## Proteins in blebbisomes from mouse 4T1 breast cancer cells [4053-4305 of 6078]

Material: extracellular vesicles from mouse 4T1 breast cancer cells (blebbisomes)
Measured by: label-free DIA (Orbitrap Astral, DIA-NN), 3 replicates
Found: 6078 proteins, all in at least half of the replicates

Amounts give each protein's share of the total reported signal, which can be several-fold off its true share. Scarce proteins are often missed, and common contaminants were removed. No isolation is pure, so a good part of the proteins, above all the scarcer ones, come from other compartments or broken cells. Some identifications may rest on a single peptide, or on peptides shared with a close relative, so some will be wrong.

4053. Rab4b [Q91ZR1]; 14 ppm, annotated in: cell membrane and early endosome membrane
4054. Klhdc8a [Q91XA8]; 14 ppm
4055. Acin1 [Q9JIX8]; 14 ppm, annotated in: nucleus and nucleoplasm
4056. Parp4 [E9PYK3]; 14 ppm, annotated in: cytoplasm and nucleus
4057. Atg9a [Q68FE2]; 14 ppm, annotated in: preautophagosomal structure membrane and cytoplasmic vesicle
4058. Plrg1 [Q922V4]; 14 ppm, annotated in: nucleus
4059. Dtnb [O70585]; 14 ppm, annotated in: cytoplasm and postsynaptic density
4060. Dcaf1 [Q80TR8]; 14 ppm, annotated in: cytoplasm and nucleus
4061. Zfand1 [Q8BFR6]; 14 ppm, annotated in: cytoplasm and stress granule
4062. Nup58 [Q8R332]; 14 ppm, annotated in: nucleus and nuclear pore complex
4063. Pik3r4 [Q8VD65]; 14 ppm, annotated in: late endosome and cytoplasmic vesicle
4064. Exosc6 [Q8BTW3]; 14 ppm, annotated in: cytoplasm and nucleus
4065. Tdrd3 [Q91W18]; 13 ppm, annotated in: cytoplasm and nucleus
4066. Lmnb2 [P21619]; 13 ppm, annotated in: nucleus
4067. Yipf3 [Q3UDR8]; 13 ppm, annotated in: cell membrane and Golgi
4068. Kctd12 [Q6WVG3]; 13 ppm, annotated in: presynaptic cell membrane and postsynaptic cell membrane
4069. Mtmr12 [Q80TA6]; 13 ppm, annotated in: cytoplasm and sarcoplasmic reticulum
4070. Ndc80 [Q9D0F1]; 13 ppm, annotated in: nucleus and chromosome
4071. Slc27a1 [Q60714]; 13 ppm, annotated in: cell membrane and mitochondrion
4072. Prkar2b [P31324]; 13 ppm, annotated in: cytoplasm and cell membrane
4073. Stap2 [Q8R0L1]; 13 ppm, annotated in: cytoplasm and membrane
4074. Tmem143 [Q8VD26]; 13 ppm, annotated in: membrane
4075. Misp [Q9D279]; 13 ppm, annotated in: cell junction and focal adhesion
4076. Ephx2 [P34914]; 13 ppm, annotated in: cytoplasm and peroxisome
4077. Phldb1 [Q6PDH0]; 13 ppm
4078. Smg1 [Q8BKX6]; 13 ppm, annotated in: nucleus and cytoplasm
4079. Papola [Q61183]; 13 ppm, annotated in: nucleus
4080. Gpr89 [Q8BS95]; 13 ppm, annotated in: Golgi
4081. Tanc1 [Q0VGY8]; 13 ppm, annotated in: postsynaptic density
4082. Gna15 [P30678]; 13 ppm
4083. Skic8 [Q9ERF3]; 13 ppm, annotated in: nucleus and cytoplasm
4084. Bola2 [Q8BGS2]; 13 ppm, annotated in: cytoplasm and nucleus
4085. Ppil1 [Q9D0W5]; 13 ppm, annotated in: nucleus
4086. Trappc12 [Q8K2L8]; 13 ppm, annotated in: endoplasmic reticulum and nucleus
4087. Bltp1 [A2AAE1]; 13 ppm, annotated in: cell membrane and endoplasmic reticulum
4088. Fut11 [Q8BHC9]; 13 ppm, annotated in: endoplasmic reticulum
4089. Ncdn [Q9Z0E0]; 13 ppm, annotated in: cytoplasm and cytosol
4090. Tsen34 [Q8BMZ5]; 13 ppm, annotated in: nucleus and nucleolus
4091. Ric8a [Q3TIR3]; 13 ppm, annotated in: cytoplasm and cell cortex
4092. Wdr91 [Q7TMQ7]; 13 ppm, annotated in: early endosome membrane and late endosome membrane
4093. Ostm1 [Q8BGT0]; 13 ppm, annotated in: lysosome
4094. Arih2 [Q9Z1K6]; 13 ppm, annotated in: nucleus and cytoplasm
4095. Med14 [A2ABV5]; 13 ppm, annotated in: nucleus
4096. Prss23 [Q9D6X6]; 13 ppm, annotated in: secreted
4097. Nemf [Q8CCP0]; 13 ppm, annotated in: cytoplasm and cytosol
4098. Vps11 [Q91W86]; 13 ppm, annotated in: late endosome membrane and lysosome
4099. Map4 [P27546]; 13 ppm, annotated in: cytoplasm and cytoskeleton
4100. Slc25a31 [Q3V132]; 13 ppm, found in 2 of 3, annotated in: mitochondrion and membrane
4101. Acbd3 [Q8BMP6]; 13 ppm, annotated in: Golgi and mitochondrion
4102. Clic5 [Q8BXK9]; 13 ppm, found in 2 of 3, annotated in: Golgi and cytoplasm
4103. Mthfs [Q9D110]; 13 ppm, annotated in: cytoplasm
4104. Ltbp2 [O08999]; 13 ppm, annotated in: secreted and extracellular space
4105. Pes1 [Q9EQ61]; 13 ppm, annotated in: nucleus and nucleolus
4106. Rprd1b [Q9CSU0]; 13 ppm, annotated in: nucleus
4107. Tpcn1 [Q9EQJ0]; 13 ppm, annotated in: lysosome and endosome membrane
4108. Rnf149 [Q3U2C5]; 13 ppm, annotated in: membrane
4109. Wdr3 [Q8BHB4]; 13 ppm, annotated in: nucleus and nucleolus
4110. Ttc39c [Q8VE09]; 13 ppm
4111. Msra [Q9D6Y7]; 13 ppm, annotated in: mitochondrion and cytoplasm
4112. Fam241b [Q9D882]; 13 ppm, annotated in: membrane
4113. Saraf [Q8R3Q0]; 13 ppm, annotated in: endoplasmic reticulum
4114. H2ac4 [C0HKE1]; 13 ppm, annotated in: nucleus and chromosome
4115. Gcc2 [Q8CHG3]; 13 ppm, annotated in: cytoplasm and Golgi
4116. Pmvk [Q9D1G2]; 13 ppm, annotated in: cytoplasm and cytosol
4117. Ube2o [Q6ZPJ3]; 13 ppm, annotated in: cytoplasm and nucleus
4118. Map3k2 [Q61083]; 13 ppm, annotated in: cytoplasm and nucleus
4119. Rbm25 [B2RY56]; 13 ppm, annotated in: nucleus and cytoplasm
4120. Pex16 [Q91XC9]; 13 ppm, annotated in: peroxisome
4121. H2bc26 [Q8CGP0]; 13 ppm, annotated in: nucleus and chromosome
4122. Sf3a1 [Q8K4Z5]; 13 ppm, annotated in: nucleus
4123. Mttp [O08601]; 13 ppm, annotated in: endoplasmic reticulum and Golgi
4124. Atxn7l3b [Q3UD01]; 13 ppm, annotated in: cytoplasm
4125. Eml4 [Q3UMY5]; 13 ppm, annotated in: cytoplasm and cytoskeleton
4126. Dhrs9 [Q58NB6]; 13 ppm, annotated in: microsome membrane and endoplasmic reticulum
4127. Klc3 [Q91W40]; 13 ppm, annotated in: cytoplasm and cytoskeleton
4128. Nav1 [Q8CH77]; 13 ppm, annotated in: cytoplasm and cytoskeleton
4129. Mrps14 [Q9CR88]; 13 ppm, annotated in: mitochondrion
4130. Mpv17 [P19258]; 13 ppm, annotated in: mitochondrion
4131. Mia2 [Q91ZV0]; 13 ppm, annotated in: endoplasmic reticulum
4132. Ly6e [Q64253]; 13 ppm, annotated in: cell membrane
4133. Cln5 [Q3UMW8]; 13 ppm, annotated in: lysosome and membrane
4134. Plcd1 [Q8R3B1]; 13 ppm
4135. Mrpl57 [Q9CQF8]; 13 ppm, annotated in: mitochondrion
4136. Ogfr [Q99PG2]; 13 ppm, annotated in: cytoplasm and nucleus
4137. Parp1 [P11103]; 13 ppm, annotated in: chromosome and nucleus
4138. Tbl3 [Q8C4J7]; 13 ppm, annotated in: nucleus and nucleolus
4139. Impa2 [Q91UZ5]; 13 ppm, annotated in: cytoplasm
4140. Fam210b [Q9D8B6]; 13 ppm, annotated in: mitochondrion
4141. Bnip1 [Q6QD59]; 13 ppm, annotated in: endoplasmic reticulum and mitochondrion
4142. Ube2s [Q921J4]; 13 ppm
4143. Xpr1 [Q9Z0U0]; 13 ppm, annotated in: cell membrane
4144. Klhl22 [Q99JN2]; 13 ppm, annotated in: cytoplasm and cytosol
4145. Acbd6 [Q9D061]; 13 ppm, annotated in: cytoplasm and nucleus
4146. Kif3b [Q61771]; 13 ppm, annotated in: cytoplasm and cytoskeleton
4147. Arln [Q99M08]; 13 ppm, annotated in: endoplasmic reticulum
4148. B4galt7 [Q8R087]; 13 ppm, annotated in: Golgi
4149. Wdr18 [Q4VBE8]; 13 ppm, annotated in: nucleus and nucleolus
4150. Ppm1f [Q8CGA0]; 13 ppm
4151. Rnf11 [Q9QYK7]; 13 ppm, annotated in: early endosome and recycling endosome
4152. Rab4a [P56371]; 13 ppm, annotated in: membrane and cytoplasm
4153. Rrs1 [Q9CYH6]; 13 ppm, annotated in: nucleus and nucleolus
4154. Sf3b6 [P59708]; 13 ppm, annotated in: nucleus
4155. Mcur1 [Q9CXD6]; 13 ppm, annotated in: mitochondrion
4156. Mcrip1 [Q3UGS4]; 13 ppm, annotated in: nucleus and cytoplasm
4157. Psmb10 [O35955]; 13 ppm, annotated in: cytoplasm and nucleus
4158. Tra2a [Q6PFR5]; 13 ppm, annotated in: nucleus
4159. Cd14 [P10810]; 13 ppm, annotated in: cell membrane and secreted
4160. S100a13 [P97352]; 13 ppm, annotated in: cytoplasm and secreted
4161. Tmem39b [Q810L4]; 13 ppm, annotated in: endoplasmic reticulum
4162. Usp8 [Q80U87]; 13 ppm, annotated in: cytoplasm and nucleus
4163. Saal1 [Q9D2C2]; 13 ppm, annotated in: nucleus
4164. Ntpcr [Q9CQA9]; 13 ppm
4165. Abraxas2 [Q3TCJ1]; 13 ppm, annotated in: cytoplasm and nucleus
4166. Strn4 [P58404]; 13 ppm, annotated in: cytoplasm and membrane
4167. Rps24 [P62849]; 13 ppm, annotated in: cytoplasm and nucleus
4168. Rhbdl2 [A2AGA4]; 13 ppm, annotated in: cell membrane
4169. Pnpla6 [Q3TRM4]; 13 ppm, annotated in: endoplasmic reticulum
4170. Tab1 [Q8CF89]; 13 ppm, annotated in: cytoplasm and cytosol
4171. Acap2 [Q6ZQK5]; 13 ppm, annotated in: endosome membrane and cell membrane
4172. Ubxn4 [Q8VCH8]; 13 ppm, annotated in: endoplasmic reticulum and nucleus
4173. Cdv3 [Q4VAA2]; 13 ppm, annotated in: cytoplasm
4174. Dhx32 [Q8BZS9]; 13 ppm, annotated in: nucleus and mitochondrion
4175. Myh4 [Q5SX39]; 13 ppm, annotated in: cytoplasm and myofibril
4176. Ska1 [Q9CPV1]; 13 ppm, annotated in: cytoplasm and cytoskeleton
4177. Chpf [Q6IQX7]; 13 ppm, annotated in: Golgi and cytoplasm
4178. Hyal2 [O35632]; 13 ppm, annotated in: cell membrane
4179. Gsdme [Q9Z2D3]; 13 ppm, annotated in: cell membrane and cytoplasm
4180. Meak7 [Q8K0P3]; 13 ppm, annotated in: membrane and cytoplasm
4181. Ggta1 [P23336]; 13 ppm, annotated in: Golgi
4182. Ssh3 [Q8K330]; 13 ppm, annotated in: cytoplasm and cytoskeleton
4183. Fbxl20 [Q9CZV8]; 13 ppm, annotated in: cytoplasm
4184. Tmem106a [Q8VC04]; 13 ppm, annotated in: cell membrane
4185. Fry [E9Q8I9]; 13 ppm, annotated in: cytoplasm and cytoskeleton
4186. Ckb [Q04447]; 13 ppm, found in 2 of 3, annotated in: cytoplasm and cytosol
4187. Slc25a14 [Q9Z2B2]; 13 ppm, annotated in: mitochondrion
4188. Lsm1 [Q8VC85]; 13 ppm, annotated in: cytoplasm and p-body
4189. Epg5 [Q80TA9]; 13 ppm, annotated in: cytoplasm and perinuclear region
4190. Knstrn [Q9D9Z1]; 13 ppm, annotated in: nucleus and chromosome
4191. Nub1 [P54729]; 12 ppm, annotated in: nucleus
4192. Usp4 [P35123]; 12 ppm, annotated in: cytoplasm and nucleus
4193. Gnpnat1 [Q9JK38]; 12 ppm, annotated in: Golgi and endosome membrane
4194. Ptk2b [Q9QVP9]; 12 ppm, annotated in: cytoplasm and perinuclear region
4195. Thumpd1 [Q99J36]; 12 ppm
4196. Pigo [Q9JJI6]; 12 ppm, annotated in: endoplasmic reticulum
4197. Rps6kb1 [Q8BSK8]; 12 ppm, annotated in: cytoplasm and synapse
4198. Jpt2 [Q6PGH2]; 12 ppm, annotated in: cytoplasm and nucleus
4199. Mtmr1 [Q9Z2C4]; 12 ppm, annotated in: cell membrane and cytoplasm
4200. Tmem237 [Q3V0J1]; 12 ppm, annotated in: membrane and cell projection
4201. Mmp3 [P28862]; 12 ppm, annotated in: secreted and extracellular space
4202. Cog2 [Q921L5]; 12 ppm, annotated in: Golgi
4203. Ddx54 [Q8K4L0]; 12 ppm, annotated in: nucleus and nucleolus
4204. Heatr6 [Q6P1G0]; 12 ppm
4205. Mbtps1 [Q9WTZ2]; 12 ppm, annotated in: endoplasmic reticulum and Golgi
4206. Tex10 [Q3URQ0]; 12 ppm, annotated in: nucleus and nucleolus
4207. Hsd3b7 [Q9EQC1]; 12 ppm, annotated in: endoplasmic reticulum
4208. Trappc10 [Q3TLI0]; 12 ppm, annotated in: Golgi
4209. Hgfac [Q9R098]; 12 ppm, annotated in: secreted
4210. Ctbs [Q8R242]; 12 ppm, annotated in: lysosome
4211. Hdac6 [Q9Z2V5]; 12 ppm, annotated in: cytoplasm and cytoskeleton
4212. Ube3b [Q9ES34]; 12 ppm, annotated in: postsynaptic density
4213. Ovca2 [Q9D7E3]; 12 ppm
4214. Cmtm4 [Q8CJ61]; 12 ppm, annotated in: membrane
4215. Tns2 [Q8CGB6]; 12 ppm, annotated in: cell junction and focal adhesion
4216. Hectd3 [Q3U487]; 12 ppm, annotated in: cytoplasm and perinuclear region
4217. Ankrd28 [Q505D1]; 12 ppm, annotated in: nucleus and nucleoplasm
4218. Wdr20 [Q9D5R2]; 12 ppm, annotated in: cytoplasm and nucleus
4219. Ldhd [Q7TNG8]; 12 ppm, annotated in: mitochondrion
4220. Inhba [Q04998]; 12 ppm, annotated in: secreted
4221. Ppm1g [Q61074]; 12 ppm, annotated in: nucleus and membrane
4222. Uck2 [Q99PM9]; 12 ppm
4223. Dalrd3 [Q6PJN8]; 12 ppm
4224. Dera [Q91YP3]; 12 ppm, annotated in: cytoplasm and cytoplasmic granule
4225. Lamtor3 [O88653]; 12 ppm, annotated in: late endosome membrane
4226. Angptl2 [Q9R045]; 12 ppm, annotated in: secreted
4227. Ddx56 [Q9D0R4]; 12 ppm, annotated in: nucleus and nucleolus
4228. Nbeal2 [Q6ZQA0]; 12 ppm, annotated in: endoplasmic reticulum
4229. Cmas [Q99KK2]; 12 ppm, annotated in: nucleus
4230. Lgals9 [O08573]; 12 ppm, annotated in: cytoplasm and nucleus
4231. Ccdc93 [Q7TQK5]; 12 ppm, annotated in: early endosome
4232. Krit1 [Q6S5J6]; 12 ppm, annotated in: cytoplasm and cytoskeleton
4233. Gipc2 [Q9Z2H7]; 12 ppm, annotated in: cytoplasm
4234. Dpp7 [Q9ET22]; 12 ppm, annotated in: lysosome and cytoplasmic vesicle
4235. Sec14l2 [Q99J08]; 12 ppm, annotated in: cytoplasm and nucleus
4236. Babam1 [Q3UI43]; 12 ppm, annotated in: cytoplasm and nucleus
4237. Slc25a38 [Q91XD8]; 12 ppm, annotated in: mitochondrion
4238. Angel2 [Q8K1C0]; 12 ppm
4239. Impdh1 [P50096]; 12 ppm, annotated in: cytoplasm and nucleus
4240. Tenm4 [Q3UHK6]; 12 ppm, annotated in: cell membrane and cell projection
4241. Arhgap26 [Q6ZQ82]; 12 ppm, annotated in: cell junction and focal adhesion
4242. Gtf2b [P62915]; 12 ppm, annotated in: nucleus and chromosome
4243. Ncoa4 [Q5U4H9]; 12 ppm, annotated in: cytoplasmic vesicle and autophagosome
4244. Inava [Q7TN12]; 12 ppm, annotated in: nucleus and cytoplasm
4245. Hal [P35492]; 12 ppm
4246. Pxn [Q8VI36]; 12 ppm, annotated in: cytoplasm and cytoskeleton
4247. Nrf1 [Q9WU00]; 12 ppm, annotated in: nucleus
4248. Cstf3 [Q99LI7]; 12 ppm, annotated in: nucleus
4249. Akt1s1 [Q9D1F4]; 12 ppm, annotated in: cytoplasm and cytosol
4250. Nol11 [Q8BJW5]; 12 ppm, annotated in: nucleus and nucleolus
4251. Rab24 [P35290]; 12 ppm, annotated in: cytoplasm and cytosol
4252. Trabd [Q99JY4]; 12 ppm
4253. Dnajc9 [Q91WN1]; 12 ppm, annotated in: nucleus and cytoplasm
4254. Rnf157 [Q3TEL6]; 12 ppm, annotated in: cytoplasm
4255. Wdr75 [Q3U821]; 12 ppm, annotated in: nucleus and nucleolus
4256. Upp1 [P52624]; 12 ppm
4257. Stat5b [P42232]; 12 ppm, annotated in: cytoplasm and nucleus
4258. Pomgnt1 [Q91X88]; 12 ppm, annotated in: Golgi
4259. Fndc3b [Q6NWW9]; 12 ppm, annotated in: membrane
4260. Fblim1 [Q71FD7]; 12 ppm, annotated in: cell junction and focal adhesion
4261. Kdm2a [P59997]; 12 ppm, annotated in: nucleus and nucleoplasm
4262. Fkbp5 [Q64378]; 12 ppm, annotated in: cytoplasm and nucleus
4263. Dusp3 [Q9D7X3]; 12 ppm, annotated in: nucleus and cytoplasm
4264. Avl9 [Q80U56]; 12 ppm, annotated in: recycling endosome and membrane
4265. Pltp [P55065]; 12 ppm, annotated in: secreted and nucleus
4266. Coro7 [Q9D2V7]; 12 ppm, annotated in: Golgi and cytoplasmic vesicle
4267. Stim2 [P83093]; 12 ppm, annotated in: endoplasmic reticulum
4268. Ranbp10 [Q6VN19]; 12 ppm, annotated in: cytoplasm and nucleus
4269. Rab22a [P35285]; 12 ppm, annotated in: endosome membrane and cell membrane
4270. Relch [Q148V7]; 12 ppm, annotated in: recycling endosome and Golgi
4271. Ptpn6 [P29351]; 12 ppm, annotated in: cytoplasm and nucleus
4272. Dazap1 [Q9JII5]; 12 ppm, annotated in: cytoplasm and nucleus
4273. Bcas3 [Q8CCN5]; 12 ppm, annotated in: nucleus and cytoplasm
4274. Marchf6 [Q6ZQ89]; 12 ppm, annotated in: endoplasmic reticulum
4275. Pbxip1 [Q3TVI8]; 12 ppm, annotated in: cytoplasm and cytoskeleton
4276. Septin6 [Q9R1T4]; 12 ppm, annotated in: cytoplasm and cytoskeleton
4277. Dph2 [Q9CR25]; 12 ppm
4278. Wdr5 [P61965]; 12 ppm, annotated in: nucleus
4279. Seh1l [Q8R2U0]; 12 ppm, annotated in: chromosome and centromere
4280. Urod [P70697]; 12 ppm, annotated in: cytoplasm and cytosol
4281. Elp6 [Q8BK75]; 12 ppm, annotated in: cytoplasm and nucleus
4282. Eif4e2 [Q8BMB3]; 12 ppm, annotated in: cytoplasm and p-body
4283. Itsn1 [Q9Z0R4]; 12 ppm, annotated in: endomembrane system and synapse
4284. Vcpip1 [Q8CDG3]; 12 ppm, annotated in: nucleus and cytoplasm
4285. Rusf1 [Q91W34]; 12 ppm, annotated in: membrane
4286. Tnip1 [Q9WUU8]; 12 ppm, annotated in: cytoplasm and nucleus
4287. Tnks [Q6PFX9]; 12 ppm, annotated in: cytoplasm and Golgi
4288. Ca9 [Q8VHB5]; 12 ppm, annotated in: nucleus and nucleolus
4289. Ccdc43 [Q9CR29]; 12 ppm
4290. Skic2 [Q6NZR5]; 12 ppm, annotated in: nucleus and cytoplasm
4291. Clip2 [Q9Z0H8]; 12 ppm, annotated in: cytoplasm and cytoskeleton
4292. Nol9 [Q3TZX8]; 12 ppm, annotated in: nucleus and nucleolus
4293. Q0VG49, Uncharacterized protein C15orf61 homolog; 12 ppm, annotated in: secreted
4294. Lyar [Q08288]; 12 ppm, annotated in: nucleus and nucleolus
4295. Rspry1 [Q8BVR6]; 12 ppm, annotated in: secreted
4296. Eno2 [P17183]; 12 ppm, annotated in: cytoplasm and cell membrane
4297. Aldh16a1 [Q571I9]; 12 ppm
4298. Vps33b [P59016]; 12 ppm, annotated in: late endosome membrane and lysosome
4299. Traf7 [Q922B6]; 12 ppm, annotated in: cytoplasmic vesicle and cytoplasm
4300. Znrd2 [P56873]; 12 ppm, annotated in: cytoplasm
4301. Ebna1bp2 [Q9D903]; 12 ppm, annotated in: nucleus and nucleolus
4302. Qsox1 [Q8BND5]; 12 ppm, annotated in: Golgi and secreted
4303. Actn2 [Q9JI91]; 12 ppm, annotated in: cytoplasm and myofibril
4304. Inpp5k [Q8C5L6]; 12 ppm, annotated in: endoplasmic reticulum and cytoplasm
4305. Mtrf1 [Q8K126]; 12 ppm, annotated in: mitochondrion